# Mitochondrial potassium channel (CCDC51), Homo sapiens (entries 1 to 293 of 587)

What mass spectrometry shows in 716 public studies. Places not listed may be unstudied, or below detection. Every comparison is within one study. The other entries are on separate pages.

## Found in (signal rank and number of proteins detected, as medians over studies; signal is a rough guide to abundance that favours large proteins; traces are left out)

BT12 cells; no. 330 of 2400 (1 study)
NUGC-4 cells; no. 460 of 2300 (1 study)
prostate tumor orthograft (Homo sapiens with Mus musculus); no. 640 of 3000 (1 study)
CD8+ CAR-T cells; no. 1000 of 6400 (1 study)
1321N1 cells; no. 1300 of 11000 (1 study)
22Rv1 cells; no. 1300 of 5600 (6 studies, 780 to 1800)
MKN45 cells; no. 850 of 2400 (1 study)
iPSC-derived cardioids; no. 1200 of 4600 (1 study)
LNCaP cells; no. 1400 of 6000 (7 studies, 1000 to 1900)
OV231 cells; no. 1500 of 7200 (1 study)
proximal tubular epithelial cells; no. 1400 of 6400 (1 study)
Huh7 cells (Homo sapiens with MERS coronavirus); no. 1500 of 6900 (1 study)
K029A cells; no. 1500 of 6600 (1 study)
D283 Med cells; no. 1800 of 9600 (1 study)
KM12C cells; no. 1600 of 6800 (1 study)
KM12SM cells; no. 1600 of 6700 (1 study)
liver spheroids; no. 1500 of 5900 (1 study)
colon cancer cells; no. 1500 of 6100 (1 study)
OVCAR-3 cells; no. 1700 of 7300 (3 studies, 1400 to 2700)
HEL cells; no. 1500 of 5500 (1 study)
KCNR cells; no. 1900 of 8700 (1 study)
H4 neuroglioma cells; no. 1200 of 3500 (1 study)
Huh7 cells (Homo sapiens with SARS coronavirus); no. 1600 of 6500 (1 study)
Merkel cell carcinoma xenograft tumor (Homo sapiens with Mus musculus); no. 2100 of 11000 (1 study)
MAST109 cells; no. 1900 of 8700 (1 study)
143B cells; no. 1400 of 4500 (1 study)
Mast97 cells; no. 2000 of 8700 (1 study)
MKL-1 cells (Homo sapiens with Merkel cell polyomavirus); no. 1300 of 3900 (1 study)
PEO1 cells; no. 1700 of 6300 (1 study)
KMS-34 cells; no. 1400 of 4700 (1 study)
PSN1 cells; no. 2000 of 8900 (1 study)
enteroids; no. 1700 of 6300 (1 study)
MEL202 R625G-DEG cells; no. 1900 of 7900 (1 study)
Huh7 cells (Homo sapiens with Severe acute respiratory syndrome coronavirus 2); no. 1700 of 5900 (2 studies, 1600 to 1800)
SW1463 cells; no. 2100 of 8600 (1 study)
Huh7 xenograft tumor (Homo sapiens with Mus musculus); no. 1500 of 4400 (1 study)
KYSE-270 cells; no. 2100 of 8300 (1 study)
colorectal tumor; no. 2300 of 10000 (1 study)
peripheral blood AML blasts; no. 1700 of 5500 (1 study)
CD4+ CAR-T cells; no. 1700 of 5100 (1 study)
293T cells (Homo sapiens with Severe acute respiratory syndrome coronavirus 2); no. 2100 of 7600 (1 study)
SK-MEL-28 cells; no. 2000 of 7000 (2 studies, 1900 to 2100)
cultured adipocytes; no. 1900 of 6000 (1 study)
MNT-1 cells; no. 1900 of 5800 (2 studies, 840 to 2900)
Hs 578T cells; no. 1900 of 5800 (1 study)
KM12L4a cells; no. 1900 of 5600 (1 study)
Huh7 cells; no. 2100 of 7400 (9 studies, middle half 1800 to 3100)
interventricular septum; no. 1800 of 5400 (1 study)
VL-17A cells; no. 2000 of 6100 (1 study)
CuFi-5 cells; no. 1500 of 3700 (1 study)
Burkitt lymphoma tumor; no. 1800 of 4900 (1 study)
LS180 cells; no. 2700 of 11000 (1 study)
MDA-MB-435 cells; no. 1200 of 2000 (1 study)
RH36 cells; no. 1700 of 4300 (1 study)
SH-SY5Y cells; no. 2200 of 7500 (11 studies, middle half 1900 to 3000)
iPSC-derived astrocytes; no. 2100 of 6800 (3 studies, 2100 to 4700)
N/TERT-1 keratinocytes; no. 2200 of 6900 (1 study)
breast tumor; no. 2000 of 5700 (2 studies, 730 to 3200)
cardiac microtissues; no. 1400 of 2800 (1 study)
LNCaP AI cells; no. 2200 of 6700 (1 study)
MEG-01 cells; no. 2300 of 7300 (2 studies, 1300 to 3200)
NB1 cells; no. 2400 of 8300 (2 studies, 1500 to 3400)
293T cells; no. 2000 of 5400 (2 studies, 1800 to 2100)
LS1034 cells; no. 2400 of 7900 (1 study)
left ventricle myocardium; no. 1400 of 2800 (1 study)
HT-1080 cells; no. 2200 of 6600 (4 studies, 1800 to 2700)
RD cells; no. 2400 of 7700 (2 studies, 1800 to 2900)
germinal vesicle oocytes; no. 2100 of 6000 (1 study)
NBL-S cells; no. 1700 of 3900 (1 study)
adrenal gland; no. 2200 of 6300 (3 studies, 1500 to 3900)
H1975 cells; no. 1500 of 3000 (1 study)
heart left ventricle; no. 2300 of 6800 (2 studies, 2100 to 2400)
CD4+ T cells; no. 2400 of 7700 (2 studies, 1100 to 3800)
bladder cancer cell lines; no. 1900 of 4900 (1 study)
iPSC-derived midbrain progenitor cells; no. 2300 of 6700 (1 study)
left ventricle; no. 2100 of 5600 (4 studies, 1500 to 3300)
iPSC-derived dopaminergic neurons; no. 2600 of 8800 (1 study)
bone marrow plasma cells; no. 2000 of 4900 (2 studies, 1500 to 2500)
U-87 MG cells; no. 2500 of 7900 (2 studies, 2400 to 2600)
SK-MEL-2 cells; no. 2300 of 6600 (1 study)
differentiated neural progenitor cells; no. 2200 of 5900 (1 study)
MCF10A cells; no. 2400 of 7200 (5 studies, 1600 to 3800)
PeTa cells; no. 1700 of 3700 (1 study)
induced hepatocytes; no. 2200 of 5900 (1 study)
U1 cells (Homo sapiens with Human immunodeficiency virus 1); no. 2300 of 6400 (1 study)
HL-60 cells; no. 2100 of 5400 (3 studies, 2000 to 2200)
CHME3 cells; no. 1800 of 3800 (1 study)
left atrium; no. 2100 of 5300 (1 study)
pluripotent stem cells; no. 2200 of 5600 (1 study)
AMO-1 cells; no. 1800 of 3900 (2 studies, 1700 to 2000)
A549 cells (Homo sapiens with Influenza A virus); no. 2500 of 7100 (4 studies, 1800 to 3700)
peripheral blood leukemia cells; no. 2200 of 5500 (1 study)
HCT116 cells; no. 2300 of 5700 (28 studies, middle half 2100 to 2700)
prostate cancer cells; no. 2500 of 7100 (3 studies, 740 to 4100)
colorectal cancer organoids; no. 2400 of 6300 (2 studies, 1500 to 3300)
pericytes (Homo sapiens with Severe acute respiratory syndrome coronavirus 2); no. 2500 of 6500 (1 study)
frontal cortex; no. 2000 of 4100 (1 study)
giant cell tumor of bone cells; no. 2600 of 7000 (1 study)
SW480 cells; no. 2500 of 6700 (8 studies, middle half 1800 to 2800)
fibroblasts (Homo sapiens with Human betaherpesvirus 5); no. 2500 of 6900 (1 study)
PC-3 cells; no. 2500 of 6900 (7 studies, 1300 to 3700)
SW620 cells; no. 2500 of 6800 (3 studies, 2400 to 2600)
1BR3-hTERT cells; no. 2600 of 7400 (1 study)
thoracic aorta; no. 2500 of 6800 (1 study)
SD-1 cells; no. 2300 of 5700 (1 study)
DU145 cells; no. 2400 of 6200 (2 studies, 1500 to 3300)
astrocytes (Homo sapiens with Human immunodeficiency virus 1 with Severe acute respiratory syndrome coronavirus 2); no. 2300 of 5600 (1 study)
Ramos cells; no. 2500 of 6600 (3 studies, 1300 to 2700)
HEL92.1.7 cells; no. 2400 of 5800 (1 study)
KG-1 cells; no. 2400 of 6000 (1 study)
induced neurons; no. 2700 of 7600 (3 studies, 1500 to 3100)
A549-ACE2 cells; no. 2300 of 5700 (3 studies, 2100 to 3400)
OMM2.3 cells; no. 1800 of 3300 (1 study)
2-cell embryo; no. 2400 of 6100 (1 study)
LM3 cells; no. 2300 of 5300 (1 study)
OCI-Ly1 cells; no. 2800 of 7900 (1 study)
JeKo-1 cells; no. 2300 of 5500 (1 study)
A549-ACE2 cells (Homo sapiens with Severe acute respiratory syndrome-related coronavirus); no. 2400 of 5700 (1 study)
pericytes (Homo sapiens with Human immunodeficiency virus 1 with Severe acute respiratory syndrome coronavirus 2); no. 2500 of 6500 (1 study)
Flp-In T-REx 293 cells; no. 2900 of 8300 (1 study)
WaGa cells (Homo sapiens with Merkel cell polyomavirus); no. 2000 of 4200 (1 study)
valve interstitial cells; no. 2700 of 7600 (1 study)
TEX cells; no. 2600 of 6800 (1 study)
GSC456 glioblastoma stem cells; no. 2700 of 7000 (1 study)
SiHa cells (Homo sapiens with Human papillomavirus type 16); no. 2000 of 3900 (1 study)
kidney tubular epithelial cells; no. 3100 of 9200 (1 study)
renal proximal tubular epithelial cells; no. 2800 of 7500 (1 study)
right atrium; no. 2300 of 5200 (2 studies, 2200 to 2400)
NCI-H660 cells; no. 3100 of 9500 (1 study)
A549-ACE2 cells (Homo sapiens with Severe acute respiratory syndrome coronavirus 2); no. 2400 of 5700 (3 studies, 2000 to 3300)
RPMI-8226 cells; no. 2500 of 6200 (2 studies, 2200 to 2900)
renal proximal tubular epithelial cells (Homo sapiens with BK polyomavirus); no. 2800 of 7500 (1 study)
HFFF2 cells (Homo sapiens with Human betaherpesvirus 5); no. 2700 of 6800 (1 study)
HSC-6 cells; no. 1800 of 3200 (1 study)
EBC-1 cells; no. 2300 of 5000 (2 studies, 1700 to 2800)
hepatocyte-like cells; no. 1800 of 3300 (1 study)
astrocytes (Homo sapiens with Severe acute respiratory syndrome coronavirus 2); no. 2400 of 5600 (1 study)
HCCLM3 cells; no. 2500 of 5800 (1 study)
SET-2 cells; no. 2500 of 5900 (1 study)
hepatocyte spheroids; no. 1800 of 3100 (2 studies, 1500 to 2100)
VCaP cells; no. 2600 of 6300 (2 studies, 2100 to 3100)
HepAD38 cells; no. 2200 of 4400 (1 study)
T47D cells; no. 2500 of 5900 (3 studies, 2100 to 3400)
cervical squamous cell carcinoma cells; no. 2600 of 6300 (1 study)
H1299 cells; no. 2800 of 7500 (2 studies, 2300 to 3400)
primary hepatocytes; no. 2400 of 5400 (2 studies, 2200 to 2700)
U937 cells; no. 2500 of 5800 (5 studies, 2200 to 3200)
OECM-1 cells; no. 2700 of 6700 (1 study)
BT-20 cells; no. 3000 of 8100 (1 study)
HEK293T cells; no. 2400 of 5500 (38 studies, middle half 2000 to 3000)
HEK293 cells; no. 2700 of 6800 (33 studies, middle half 2400 to 3300)
HPAF-II cells; no. 2300 of 4900 (1 study)
H1944 cells; no. 1700 of 2700 (1 study)
cancer cell lines; no. 2800 of 6900 (2 studies, 2000 to 3500)
imBMEP-A cells; no. 2000 of 3500 (1 study)
intestinal epithelial cell monolayers; no. 2500 of 5500 (1 study)
A549 cells; no. 2800 of 6900 (21 studies, middle half 2400 to 3400)
A375R cells; no. 2500 of 5600 (1 study)
patient-derived tumoroids; no. 2700 of 6600 (1 study)
T cells; no. 2200 of 4400 (3 studies, 2000 to 3400)
T2 cells; no. 2300 of 4700 (1 study)
BJ-5ta cells; no. 2700 of 6400 (1 study)
mammary xenograft tumor (Homo sapiens with Mus musculus); no. 3000 of 8100 (1 study)
UPMD2 cells; no. 1900 of 3200 (1 study)
HaCaT cells; no. 3100 of 8400 (3 studies, 2700 to 3400)
Caco-2 cells (Homo sapiens with Severe acute respiratory syndrome coronavirus 2); no. 2400 of 5100 (4 studies, 2400 to 3200)
osteosarcoma cells; no. 2800 of 7100 (1 study)
trophectoderm-like cells; no. 3100 of 8600 (1 study)
skeletal muscle fibers; no. 1900 of 3200 (1 study)
MV4-11 cells; no. 2700 of 6300 (6 studies, 1100 to 2900)
A375 cells; no. 2600 of 6000 (12 studies, middle half 2400 to 3100)
DLD-1 cells; no. 2500 of 5600 (6 studies, 1500 to 3900)
SW480 and SW620 cells; no. 2100 of 3700 (1 study)
stem cell-derived cerebral organoids; no. 2500 of 5600 (1 study)
iPSC-derived retinal pigment epithelium; no. 3000 of 7600 (1 study)
H441 cells; no. 3000 of 7700 (2 studies, 2800 to 3200)
hepatocytes; no. 2200 of 4300 (6 studies, 2000 to 2700)
prefrontal cortex; no. 3200 of 8500 (1 study)
LGG275 astrocytoma cells; no. 2500 of 5300 (1 study)
SIG-M5 cells; no. 2600 of 5800 (1 study)
NB4 cells; no. 2700 of 6000 (1 study)
urothelial cells (Homo sapiens with BK polyomavirus); no. 3000 of 7500 (1 study)
BE(2)-C cells; no. 3000 of 7400 (1 study)
colon organoids; no. 3000 of 7500 (1 study)
kidney tubulointerstitium; no. 2900 of 6800 (1 study)
intestinal organoid monolayers (Homo sapiens with microbial community); no. 2800 of 6300 (1 study)
OV81.2 cells; no. 3000 of 7200 (1 study)
midbrain organoids; no. 2800 of 6300 (1 study)
trophoblast stem cells; no. 2500 of 5200 (2 studies, 2400 to 2600)
HAP1 cells; no. 3000 of 7100 (9 studies, middle half 2700 to 3100)
THP-1 cells; no. 2800 of 6100 (8 studies, middle half 2400 to 3500)
limbal epithelial stem cells; no. 2300 of 4100 (1 study)
NT2-D1 cells; no. 2500 of 4800 (1 study)
LUHMES cells; no. 2400 of 4700 (2 studies, 1900 to 3000)
urothelial tumor cells; no. 2200 of 3700 (1 study)
stem cell-derived islets; no. 2400 of 4700 (1 study)
urothelial cells; no. 3100 of 7500 (1 study)
THP-1 cells (Homo sapiens with Semliki Forest virus); no. 2500 of 4900 (1 study)
microglia; no. 3000 of 7200 (1 study)
cardiac organoids; no. 2600 of 5100 (2 studies, 2000 to 3100)
RS4;11 cells; no. 2700 of 5800 (1 study)
HepG2 cells; no. 2900 of 6400 (18 studies, middle half 2100 to 3300)
U2OS cells; no. 2800 of 5900 (16 studies, middle half 2400 to 3100)
GP2d cells; no. 2800 of 6200 (1 study)
MOLM-13 cells; no. 2500 of 4800 (4 studies, 1300 to 3000)
HPNE cells; no. 2500 of 4900 (1 study)
pericytes; no. 2900 of 6500 (1 study)
RKO cells; no. 3000 of 7000 (5 studies, 2200 to 3600)
UPMM2 cells; no. 2000 of 3000 (1 study)
RC-K8 cells; no. 3200 of 7800 (1 study)
SU.86.86 cells; no. 3200 of 7900 (1 study)
Kasumi-1 cells; no. 2400 of 4500 (2 studies, 1700 to 3100)
A549-hACE2 cells (Homo sapiens with Severe acute respiratory syndrome coronavirus 2); no. 3000 of 6700 (1 study)
OVCAR-8 cells; no. 2800 of 6000 (3 studies, 1500 to 3700)
kidney cortex; no. 2800 of 6200 (1 study)
MO3.13 cells; no. 2000 of 3100 (1 study)
heart; no. 2400 of 4300 (2 studies, 2200 to 2600)
A549-hACE2 cells; no. 3000 of 6700 (1 study)
MCF-7 cells; no. 3100 of 7000 (14 studies, middle half 2300 to 3600)
lentoid bodies; no. 3400 of 8700 (1 study)
NCI-H1975 cells; no. 3300 of 7900 (1 study)
HUVEC-CS cells; no. 2800 of 5900 (1 study)
bronchoalveolar lavage fluid; no. 2500 of 4600 (1 study)
UPMM3 cells; no. 2100 of 3200 (1 study)
SEM cells; no. 3300 of 8100 (1 study)
SKM-1 cells; no. 2900 of 6000 (1 study)
mobilized peripheral blood CD34+ cells; no. 3400 of 8300 (1 study)
hepatic progenitor cells; no. 2100 of 3400 (1 study)
T-REx-293 cells; no. 3100 of 7100 (2 studies, 2900 to 3400)
intracellular in epithelial cells (Pseudomonas aeruginosa with Homo sapiens); no. 2400 of 4200 (1 study)
jejunal enteroids; no. 3000 of 6700 (1 study)
MM6 cells; no. 2900 of 5900 (1 study)
NALM-6 cells; no. 3400 of 8100 (1 study)
astrocytes; no. 2800 of 5600 (1 study)
HSMM-C3 cells; no. 2400 of 4100 (1 study)
fibroblasts (Homo sapiens with human cytomegalovirus); no. 3100 of 6600 (1 study)
leukemic stem/progenitor cells; no. 3300 of 7800 (1 study)
induced pluripotent stem cells; no. 3300 of 7800 (12 studies, middle half 2900 to 4200)
451Lu cells; no. 2400 of 4000 (1 study)
cultured breast cell line; no. 3200 of 6900 (1 study)
MCF7-TR cells; no. 2100 of 3100 (1 study)
PL-21 cells; no. 2900 of 5700 (1 study)
ME-1 cells; no. 2900 of 5800 (1 study)
granulosa cells; no. 2400 of 4000 (2 studies, 2300 to 2500)
HEK293T cells (Homo sapiens with Severe acute respiratory syndrome coronavirus 2); no. 2800 of 5200 (1 study)
A2780 cells; no. 3300 of 7300 (3 studies, 2500 to 3900)
colon; no. 2900 of 5600 (2 studies, 2200 to 3500)
iPSC-derived cardiac cells; no. 3200 of 6800 (1 study)
MFM223 and MDA-MB-231 cells; no. 3200 of 6900 (1 study)
JHOC-5 cells; no. 3200 of 6900 (2 studies, 2900 to 3500)
embryonic stem cells; no. 3700 of 9000 (3 studies, 3400 to 4300)
PLB-985 cells; no. 3000 of 5900 (1 study)
THP-1 macrophages (Homo sapiens with Vaccinia virus); no. 3300 of 7200 (1 study)
iPSC-derived neurons; no. 3500 of 8100 (3 studies, 1300 to 5100)
Jurkat cells; no. 3400 of 7500 (7 studies, 2900 to 5000)
H4 cells; no. 2800 of 5100 (1 study)
NIH:OVCAR-3 cells; no. 2700 of 4900 (1 study)
lung tumor; no. 3200 of 6800 (2 studies, 1600 to 4800)
Purkinje cells; no. 2300 of 3400 (1 study)
BT-549 cells; no. 3300 of 7200 (2 studies, 2900 to 3800)
KM12 cells; no. 2900 of 5500 (2 studies, 2000 to 3800)
Caco-2 cells; no. 2800 of 5200 (3 studies, 2400 to 3200)
A549 cells (Homo sapiens with Severe acute respiratory syndrome coronavirus 2); no. 3100 of 6000 (2 studies, 2900 to 3200)
kidney; no. 2600 of 4500 (3 studies, 1800 to 3600)
AML cells; no. 3000 of 5700 (3 studies, 2600 to 3400)
QBI-293 cells; no. 3300 of 7000 (1 study)
HCC1937 cells; no. 2500 of 4100 (1 study)
MDA-MB-415 cells; no. 2500 of 4000 (1 study)
gastric cancer cell lines; no. 3400 of 7500 (1 study)
SNU-C5 cells (Homo sapiens with Escherichia coli); no. 3800 of 9100 (1 study)
HaCaT cells (Homo sapiens with Human alphaherpesvirus 1); no. 3000 of 5800 (1 study)
T-ALL cells; no. 3500 of 7500 (1 study)
Calu-3 cells; no. 3400 of 7400 (2 studies, 2900 to 4000)
MIA PaCa-2 cells; no. 3100 of 6100 (8 studies, middle half 2800 to 3600)
jejunal enterocytes; no. 3200 of 6200 (1 study)
OCI-AML3 cells; no. 3100 of 6000 (1 study)
tumor pericytes; no. 3000 of 5600 (1 study)
testis; no. 3100 of 5700 (1 study)
BeWo b30 cells; no. 2400 of 3400 (1 study)
LPS141 cells; no. 3300 of 6600 (1 study)
MDA-MB-468 cells; no. 3800 of 8800 (2 studies, 3000 to 4600)
soleus muscle; no. 2800 of 4700 (2 studies, 2000 to 3600)
acute myeloid leukemia cells; no. 2700 of 4300 (1 study)
K562 cells; no. 3300 of 6500 (12 studies, middle half 3000 to 3600)
HPAC cells; no. 3200 of 6100 (1 study)
iPSC-derived myoblasts; no. 3100 of 5700 (1 study)
TT cells; no. 3700 of 8100 (1 study)
MDA-MB-231 cells; no. 3200 of 6200 (15 studies, middle half 2800 to 3900)
ML-2 cells; no. 3100 of 5800 (1 study)
peripheral blood leukocytes; no. 2600 of 4100 (1 study)
Mono-Mac-6 cells; no. 3200 of 6000 (1 study)
mesenchymal stem cells; no. 3500 of 7200 (2 studies, 3300 to 3600)
CD34+ hematopoietic stem/progenitor cells; no. 3400 of 7000 (1 study)